# HRSP12 – Heat-responsive protein 12, isoform CRA_a in Homo sapiens [A0A024R9H2]

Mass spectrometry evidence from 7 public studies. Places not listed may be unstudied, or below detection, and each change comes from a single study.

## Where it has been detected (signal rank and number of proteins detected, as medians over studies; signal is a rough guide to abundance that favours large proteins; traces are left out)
- liver microtissues | no. 260 of 1300 (1 study)
- T24 cells | no. 1700 of 5700 (1 study)
- coronary artery smooth muscle cells | no. 2100 of 3600 (2 studies, 1700 to 2500)
- AML cells | no. 3400 of 5700 (1 study)
- LM2 cells | no. 4700 of 7400 (1 study)

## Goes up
- pancreatic cells differentiated in vitro from human embryonic stem cell line HUES8; day 59 duct-like organoids vs day 13 pancreatic progenitors: 1.5-fold (n=3)